Equus caballus ARRB1 – arrestin, beta 1

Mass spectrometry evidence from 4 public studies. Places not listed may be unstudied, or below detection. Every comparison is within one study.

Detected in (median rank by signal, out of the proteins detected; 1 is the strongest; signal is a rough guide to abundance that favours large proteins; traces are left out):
superficial digital flexor tendon: #840 of 4600 (1 study)
common digital extensor tendon: #820 of 3800 (1 study)
deep digital flexor tendon: #970 of 3900 (1 study)
right atrium: #2000 of 3900 (2 studies)
right ventricle: #2200 of 4600 (1 study)
left atrium: #1900 of 3100 (3 studies, 1600 to 2000)
left ventricle: #2500 of 4500 (1 study)